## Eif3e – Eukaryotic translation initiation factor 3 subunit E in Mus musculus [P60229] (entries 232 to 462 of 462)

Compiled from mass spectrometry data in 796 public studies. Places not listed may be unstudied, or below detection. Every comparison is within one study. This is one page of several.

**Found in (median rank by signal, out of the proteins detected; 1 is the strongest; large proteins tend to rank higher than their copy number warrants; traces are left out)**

cortico-hippocampal neurons; rank 1200 of 3800 (1 study)
prefrontal cortex; rank 1400 of 5600 (4 studies, 1200 to 1600)
cecum; rank 1200 of 4200 (1 study)
muscle-tendon junction; rank 1100 of 3400 (1 study)
cerebral microvessels; rank 920 of 2300 (1 study)
gonadal adipose tissue; rank 1500 of 6400 (1 study)
dorsal root ganglion macrophages; rank 830 of 1900 (1 study)
adipose tissue; rank 1600 of 6500 (1 study)
gastrocnemius muscle; rank 1100 of 3400 (5 studies, 1000 to 1700)
synovial fluid cells; rank 1100 of 3100 (1 study)
cerebral cortex; rank 1300 of 4800 (14 studies, middle half 1100 to 1900)
left atrium; rank 1400 of 5300 (2 studies, 840 to 2000)
muscle; rank 1200 of 3500 (2 studies, 1100 to 1300)
sperm; rank 1300 of 4600 (2 studies, 1100 to 1600)
brown adipose tissue; rank 1300 of 4500 (10 studies, middle half 1100 to 1400)
TtT/GF cells; rank 870 of 2000 (1 study)
colon crypt stem cells; rank 790 of 1600 (1 study)
4-cell embryo; rank 1200 of 3600 (2 studies, 1100 to 1300)
8-cell embryo; rank 960 of 2400 (3 studies, 800 to 1000)
tibialis anterior muscle; rank 980 of 2400 (2 studies, 920 to 1000)
aorta; rank 1300 of 4000 (4 studies, 720 to 1700)
hypothalamus; rank 1600 of 6000 (7 studies, 790 to 3100)
skeletal muscle fibers; rank 820 of 1700 (2 studies, 680 to 960)
back skin dermis; rank 880 of 1900 (1 study)
liver endothelial cells; rank 1300 of 4100 (1 study)
cortical thymic epithelial cells; rank 1100 of 2900 (1 study)
cerebellum; rank 1600 of 5700 (8 studies, middle half 1100 to 1800)
glomerulus; rank 1300 of 4200 (5 studies, 910 to 2000)
induced regulatory T cells; rank 1300 of 3800 (1 study)
hippocampal CA pyramidal cell layer; rank 1300 of 3800 (1 study)
skeletal muscle; rank 1200 of 3500 (14 studies, middle half 1100 to 1400)
epididymal white adipose tissue; rank 1600 of 5500 (4 studies, 1100 to 1800)
heart; rank 1400 of 4200 (28 studies, middle half 1100 to 1500)
heart left ventricle; rank 1400 of 4200 (5 studies, 1100 to 1800)
MII oocytes; rank 1500 of 5200 (3 studies, 1200 to 2000)
1-cell embryo; rank 1100 of 2500 (1 study)
suprachiasmatic nucleus; rank 840 of 1500 (1 study)
abscess interface (Mus musculus with Staphylococcus aureus); rank 1000 of 2200 (1 study)
retina; rank 1500 of 4500 (12 studies, middle half 1100 to 1700)
corpus callosum; rank 1600 of 5100 (2 studies, 1300 to 1900)
hippocampal graft (Homo sapiens with Mus musculus); rank 1900 of 7600 (1 study)
late 2-cell embryo; rank 1600 of 5200 (2 studies, 1200 to 1900)
brain; rank 1600 of 5200 (40 studies, middle half 1300 to 1900)
dentate gyrus granule cell layer; rank 1400 of 3700 (1 study)
subcutaneous white adipose tissue; rank 1700 of 6100 (3 studies, 1600 to 1900)
kidney (Mus musculus with Mouse kidney parvovirus); rank 1000 of 2100 (1 study)
intestine; rank 1800 of 6000 (4 studies, 1100 to 2200)
small intestine; rank 1800 of 6000 (2 studies, 970 to 2500)
full-grown oocytes; rank 1300 of 3200 (2 studies, 1200 to 1400)
left ventricle; rank 1600 of 4900 (4 studies, 1000 to 1700)
kidney abscess (Mus musculus with Staphylococcus aureus); rank 1000 of 2100 (1 study)
colon absorptive progenitor cells; rank 930 of 1600 (1 study)
brainstem; rank 1600 of 5000 (2 studies, 1200 to 2100)
late 1-cell embryo; rank 1700 of 5200 (2 studies, 1300 to 2000)
oocytes and preimplantation embryos; rank 1200 of 2600 (1 study)
small intestine epithelium; rank 1500 of 4200 (2 studies, 1400 to 1600)
oocytes; rank 1200 of 2800 (6 studies, 800 to 2100)
brain endothelial cells; rank 1500 of 4300 (5 studies, 1100 to 1700)
LSK hematopoietic stem and progenitor cells; rank 910 of 1500 (1 study)
prostate; rank 1300 of 3100 (2 studies, 1200 to 1400)
nucleus accumbens; rank 1700 of 5400 (1 study)
frontal cortex; rank 1800 of 5400 (2 studies, 1500 to 2000)
Hoxb8-FL cells; rank 1200 of 2600 (1 study)
right ventricle; rank 1700 of 4900 (3 studies, 980 to 1900)
cerebrospinal fluid; rank 1300 of 2800 (1 study)
circle of Willis; rank 1500 of 4000 (1 study)
colon enterocytes; rank 940 of 1500 (1 study)
liver-recruited macrophages; rank 1700 of 4600 (1 study)
dentate gyrus; rank 1500 of 3800 (2 studies, 1400 to 1700)
saliva; rank 1300 of 2700 (1 study)
hippocampal slice culture; rank 1000 of 1800 (1 study)
quadriceps muscle; rank 1400 of 3100 (3 studies, 1000 to 1700)
striatum; rank 1900 of 5700 (7 studies, 780 to 2800)
tendon; rank 1400 of 3000 (2 studies, 1200 to 1600)
cultured hippocampal neurons; rank 1700 of 4400 (1 study)
superior mesenteric artery; rank 1300 of 2400 (1 study)
cardiomyocytes; rank 1600 of 3900 (2 studies, 690 to 2500)
hippocampus; rank 1700 of 4500 (37 studies, middle half 1400 to 1900)
mast cells; rank 2100 of 6600 (1 study)
primary hepatocytes; rank 1800 of 4900 (2 studies, 1100 to 2600)
triceps brachii muscle; rank 1200 of 2000 (1 study)
kidney cortex; rank 1100 of 1700 (1 study)
olfactory bulb; rank 1600 of 3600 (3 studies, 1000 to 1900)
mixed forebrain culture; rank 1600 of 3300 (1 study)
cecal submucosal edema; rank 1200 of 2100 (1 study)
pulmonary artery smooth muscle cells; rank 1300 of 2200 (1 study)
ventral tegmental area; rank 1600 of 3200 (1 study)
blood plasma; rank 1400 of 2400 (1 study)
2-cell embryo; rank 1500 of 2200 (1 study)
spinal cord; rank 1800 of 3400 (4 studies, 1200 to 2100)
aortic root; rank 1600 of 2400 (1 study)
medial prefrontal cortex; rank 1700 of 2400 (1 study)
cortical GFP-negative cells; rank 2200 of 3900 (2 studies, 1500 to 2800)
cortex; rank 2600 of 5400 (2 studies, 2000 to 3200)
lineage-negative bone marrow cells; rank 2300 of 4000 (1 study)
fetal liver HSPCs; rank 2500 of 3800 (1 study)
intestinal crypts; rank 2500 of 3800 (2 studies, 2100 to 2800)

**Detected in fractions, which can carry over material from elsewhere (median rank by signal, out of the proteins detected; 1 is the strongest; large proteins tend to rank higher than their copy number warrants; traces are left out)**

J774 macrophages, light membranes; rank 66 of 3100 (1 study)
neocortex, 80S ribosomes; rank 110 of 2200 (1 study)
testis, 80S ribosomes; rank 97 of 1400 (1 study)
stem cells, chromatin; rank 180 of 4300 (1 study)
small intestinal epithelial cells, cytosol; rank 300 of 4900 (1 study)
cortical neurons, membranes; rank 180 of 1900 (1 study)
macrophages, ribosomes; rank 170 of 1400 (1 study)
embryonic stem cells, ribosome pellet; rank 130 of 730 (1 study)
C2C12 cells, cytoplasm; rank 410 of 6900 (1 study)
bone marrow, cytoplasm; rank 420 of 7300 (1 study)
embryonic tissues, ribosomes; rank 120 of 570 (1 study)
MH-S cells, extracellular vesicles; rank 340 of 4300 (1 study)
embryonic stem cells, cytosol; rank 300 of 3300 (1 study)
hepatic stellate cells, cytosol; rank 300 of 3100 (1 study)
embryonic stem cells, ribosome-associated proteins; rank 150 of 730 (1 study)
neocortex, polysomes; rank 250 of 2000 (1 study)
pancreas, soluble fraction; rank 370 of 4000 (1 study)
MC3T3-E1 osteoblasts, extracellular vesicles; rank 160 of 650 (1 study)
mesothelial cells, cytosol; rank 420 of 4200 (1 study)
B16-F10 cells, extracellular vesicles; rank 250 of 1300 (1 study)
bone marrow neutrophils, neutrophil extracellular traps; rank 510 of 4600 (1 study)
SCLC cells, extracellular vesicles; rank 360 of 2300 (1 study)
embryonic fibroblasts, membranes; rank 460 of 3700 (1 study)
bone marrow neutrophils, neutrophil extracellular traps (Mus musculus with SFTS virus); rank 530 of 4200 (1 study)
embryonic stem cells, nucleus; rank 610 of 5400 (2 studies, 490 to 720)
liver, extracellular vesicles; rank 310 of 1400 (1 study)
primary myoblasts, cytoplasm; rank 530 of 3800 (1 study)
embryonic fibroblasts, chromatin gradient fraction 3; rank 270 of 990 (1 study)
dermal microvascular endothelial cells, extracellular vesicles; rank 500 of 3300 (1 study)
astrocytes, culture medium; rank 510 of 3400 (1 study)
frontal cortex, synaptosomes; rank 490 of 3000 (1 study)
small intestinal epithelial cells, membranes; rank 720 of 6400 (1 study)
brain, nucleus; rank 520 of 3100 (1 study)
pancreatic cancer cells, culture medium; rank 510 of 2800 (1 study)
MIN6 cells, extracellular vesicles; rank 320 of 1100 (1 study)
embryonic fibroblasts, cytoplasm; rank 440 of 2000 (1 study)
liver, cytoplasm; rank 860 of 6600 (1 study)
cortical neuron soma, soma; rank 830 of 5800 (1 study)
brain endothelial cells, extracellular vesicles; rank 770 of 4900 (1 study)
iKras PDAC cells, OOPS organic phase; rank 600 of 2800 (1 study)
epiblast stem cells, chromatin; rank 720 of 4000 (1 study)
intestinal organoids, mitochondria; rank 600 of 2700 (1 study)
hepatic stellate cells, membranes; rank 730 of 3900 (1 study)
embryonic stem cells, nuclear extract; rank 620 of 2700 (1 study)
hippocampus, cytosol; rank 1100 of 7800 (1 study)
cerebral cortex, cytosol; rank 1100 of 8200 (1 study)
bone marrow, membranes; rank 1200 of 8500 (1 study)
mesothelial cells, membranes; rank 980 of 6000 (1 study)
liver, post-nuclear supernatant; rank 810 of 3800 (1 study)
E0771 LM2 cells, plasma membrane; rank 810 of 3300 (1 study)
9091 pancreatic cancer cells, culture medium; rank 740 of 2700 (1 study)
T-cell blasts, T-cell immunological synaptosomes; rank 820 of 3300 (1 study)
C2C12 cells, nucleus; rank 1100 of 5800 (1 study)
heart left ventricle, soluble fraction; rank 1100 of 5500 (1 study)
brown adipocytes, mitochondria; rank 840 of 3200 (1 study)
T-cell blasts, exosomes; rank 830 of 3100 (1 study)
liver, nuclear extract; rank 1200 of 6500 (1 study)
lung, nuclear extract; rank 1300 of 7400 (1 study)
cancer-associated fibroblasts, culture medium; rank 880 of 3400 (1 study)
gastrocnemius muscle, soluble fraction; rank 1000 of 4300 (1 study)
gonadal white adipocytes, culture medium; rank 1300 of 6900 (1 study)
GT1-7 cells, light organelle pellet; rank 920 of 3500 (1 study)
brain microvessels, microvascular fragments; rank 1500 of 9100 (1 study)
spinal cord, insoluble fraction; rank 1000 of 3800 (1 study)
pluripotent stem cells, chromatin; rank 1200 of 5600 (1 study)
GT1-7 cells, mitochondria; rank 990 of 3400 (1 study)
lung, extracellular vesicles; rank 1000 of 3600 (1 study)
retina, membranes; rank 1200 of 4200 (1 study)
early differentiated embryonic stem cells, chromatin; rank 1200 of 4200 (1 study)
brown adipose tissue, mitochondria; rank 1300 of 4300 (1 study)
cerebral cortex, synaptoneurosomes; rank 1800 of 8600 (1 study)
kidney, nuclear extract; rank 1900 of 7200 (1 study)

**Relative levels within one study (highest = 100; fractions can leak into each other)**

blastocyst 100, morula 45, germinal vesicle oocytes 15, 8-cell embryo 13, down to 2-cell embryo 10
liver 100, kidney 58, brain 48
thymus 100, spleen 71, lung 7, kidney 6
blastocyst 100, morula 83, 8-cell embryo 58, 4-cell embryo 38, down to late 1-cell embryo 32
BV-2 cells 100, cultured microglia 87, microglia 41
liver 100, kidney 78, brain 54
bone marrow 100, spleen 89, stomach 67, lung 56, down to skeletal muscle 18
dorsal root ganglion 100, paw skin 86, dorsal spinal cord 44, sciatic nerve 42
fractions of neural stem cells: cytosol 100, whole 62, nucleus 24
fractions of 4T1 cells: 2800 g pellet 100, large extracellular vesicles 54, small extracellular vesicles 40, blebbisomes 39, down to motile vesicles 6

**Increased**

LPS + IL-4 stimulation vs naive — primary B cells from mouse lymph nodes, activated in culture — 1.8× (n=3)
activated vs naive — primary B cells from mouse lymph nodes — 2.9× (n=3)
LPS and IL-4 (24 h) vs naive — CD19+ B cells sorted from lymph nodes of adult C57BL/6 mice — 2.1× (n=3)
anti-CD40 + IL-4 (40 h) vs naive — B cells purified from lymph nodes of adult C57BL/6 mice — 1.8× (n=3)
anti-IgM (40 h) vs naive — B cells purified from lymph nodes of adult C57BL/6 mice — 2.1× (n=3)
anti-IgM + anti-CD40 (40 h) vs naive — B cells purified from lymph nodes of adult C57BL/6 mice — 2.2× (n=3)
anti-IgM + anti-CD40 + IL-4 (40 h) vs naive — B cells purified from lymph nodes of adult C57BL/6 mice — 2.3× (n=3)
anti-IgM + IL-4 (40 h) vs naive — B cells purified from lymph nodes of adult C57BL/6 mice — 2.1× (n=3)
blastocyst vs full-grown oocyte — blastocysts from C57BL/6J female x PWK/PhJ male mice, cultured in vitro from 8-cell embryos vs full-grown oocytes of C57BL/6J female mice — 3.1× (n=2)
CD3/CD28 stimulation for 48 h vs not stimulated, Foxk1 knockout — CD8+ T cells from wild-type mice — 1.6× (n=4)
Citrobacter rodentium infection (14 days) vs uninfected, in Dhps floxed mice — isolated colonic epithelial cells of mice — 1.6× (n=4)
Bud23 knockout (Mck-Cre) vs Cre-negative littermate control — hearts of 26-day-old Bud23 fl/fl mice — 1.8× (n=3)
heterozygous Chchd10 mutant knock-in vs wild type — heart tissue of mice — 1.4× (n=4)
Coxiella burnetii infection vs uninfected — extracellular vesicles from J774 mouse macrophage cultures — 1.5×
8F mini-oocytes (day 21) vs in vivo fully grown oocytes — oocyte-like cells (mini-oocytes) induced in culture from mouse embryonic stem cells vs fully grown oocytes collected from ovaries of mice — 1.7× (n=3)
morula vs 8-cell embryo — mouse oocytes and pre-implantation embryos, zona pellucida removed — 3.3× (n=2)
24 h activation with anti-CD3/CD28 vs resting, young mice — naive CD4+ T cells purified from spleens of mice — 2× (n=3)
cycloheximide vs control — mouse NIH/3T3 fibroblasts — 1.5× (n=4)

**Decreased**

4 weeks vs 1 week of age — brain of C57BL/6J mice — 1.7× (n=9)
mTOR inhibitor (48 h) vs untreated — mouse E14 embryonic stem cells — 1.6× (n=3)
day 4 neutrophils vs day 0 progenitors, control cells — neutrophils differentiated from mouse Hoxb8 cells for 4 days vs mouse Hoxb8 cell-derived progenitors, before differentiation — 1.5× (n=3)
day 21 vs day 7 of osteogenic differentiation — matrix vesicles isolated from extracellular matrix of MC3T3-E1 mouse osteoblast cultures — 2.8× (n=3)

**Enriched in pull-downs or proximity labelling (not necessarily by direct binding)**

poly-dG pull-down vs poly-dA pull-down — biotin-poly-dG (15-mer) pull-downs from brain lysate of 16-week-old C57BL/6J mice vs biotin-poly-dA (15-mer) pull-downs from brain lysate of 16-week-old C57BL/6J mice — 24× (n=2)
anti-RBM5 rabbit antibody pull-down vs no-antibody control, wild type — brain tissue of wild-type and R6/2 Huntington's disease model mice, co-immunoprecipitation — quantified only in WT RBM5 rabbit Ab (n=4)
anti-MYT1L pull-down vs IgG control, in wild-type mice — immunoprecipitates from brain hemispheres of newborn (P0) mice — quantified only in WT MYT1L IP (n=3)
anti-MYT1L pull-down vs IgG control, in heterozygous Myt1l mutant mice — immunoprecipitates from brain hemispheres of newborn (P0) mice — quantified only in HET MYT1L IP (n=3)
anti-MYT1L pull-down vs IgG control, in homozygous Myt1l mutant mice — immunoprecipitates from brain hemispheres of newborn (P0) mice — quantified only in HOM MYT1L IP (n=3)
TurboID-expressing cells vs untransduced cells, both with biotin and PBS — streptavidin pull-downs of biotinylated proteins from BV-2 mouse microglia expressing TurboID alone vs streptavidin pull-downs of biotinylated proteins from untransduced BV-2 mouse microglia — 7.8× (n=3)
10 µM sterculic acid vs vehicle, no LPS — streptavidin pull-downs of biotin-tetrazine clicked proteins from mouse DC2.4 dendritic cells — 2.1× (n=3)
10 µM sterculic acid vs vehicle, both after 100 ng/mL LPS for 24 h — streptavidin pull-downs of biotin-tetrazine clicked proteins from mouse DC2.4 dendritic cells — 2.5× (n=3)
FLAG-Eif4a2 isoform 1 pull-down vs empty FLAG vector — anti-FLAG pull-downs from Eif4a2-knockout mouse embryonic stem cells — 19× (n=3)
hydroxylamine-treated vs no-hydroxylamine control, LPS-stimulated cells — acyl-biotin exchange pull-downs from immortalized mouse bone marrow-derived macrophages — 4× (n=3)
APEX2-CCNF biotinylation with biotin-phenol vs without biotin-phenol — streptavidin pull-downs from mouse N2a cells stably expressing myc-APEX2-CCNF — 3.6× (n=3)
5' cap0 ssRNA vs 5' hydroxyl ssRNA — nucleic acid affinity pull-downs from lysates of mouse RAW 264.7 macrophages — 11× (n=4)
5' cap1 ssRNA vs 5' hydroxyl ssRNA — nucleic acid affinity pull-downs from lysates of mouse RAW 264.7 macrophages — 3.4× (n=4)
5' cap0 dsRNA vs 5' hydroxyl dsRNA — nucleic acid affinity pull-downs from lysates of mouse RAW 264.7 macrophages — quantified only in dsRNA-CAP0 (n=4)
Anxa1-Cre APEX2 pull-down vs Cre-negative control, Lrrk2 G2019S vehicle — streptavidin pull-downs of APEX2-biotinylated proteins from the substantia nigra pars compacta of adult mice with Anxa1-Cre-targeted dopamine neurons — 8.6× (n=3)

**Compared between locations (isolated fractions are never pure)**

MoVes vs small EVs — extracellular vesicles from mouse 4T1 breast cancer cells — 5.9× lower (n=3)
MoVes vs large EVs — extracellular vesicles from mouse 4T1 breast cancer cells — 10× lower (n=3)
dorsal spinal cord vs dorsal root ganglia — Mus musculus — 2.3× lower (n=6)
kidney vs brain — Mus musculus — 1.4× higher (n=2)
kidney vs liver, ZT4 — Mus musculus nuclear extract — 1.8× lower (n=3)
kidney vs liver, ZT7 — Mus musculus nuclear extract — 2.4× lower (n=3)
liver vs brain — Mus musculus — 2.1× higher (n=2)
liver vs brain — Mus musculus — 1.8× higher (n=2)
lung vs liver, ZT7 — Mus musculus nuclear extract — 2.2× lower (n=3)
nucleus vs whole cell input — mouse neural stem cells — 2.6× lower (n=4)
nucleus vs cytosol — mouse neural stem cells — 4.2× lower (n=4)
outer nuclear layer vs photoreceptor segments, in control mice — Mus musculus — 3× lower (n=6)
epithelial cell-enriched fraction vs whole jejunum tissue — Mus musculus — 1.8× lower (n=9)
TIS vs parental cell lysate — Mus musculus T-cell blasts — 3.1× lower (n=3)

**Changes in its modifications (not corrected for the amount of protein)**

S399 phosphorylation (P60229): Fgfr2 lacking exon 18 vs full-length Fgfr2 — mouse NMuMG mammary epithelial cells stably expressing the indicated construct — 1.8× higher (n=4)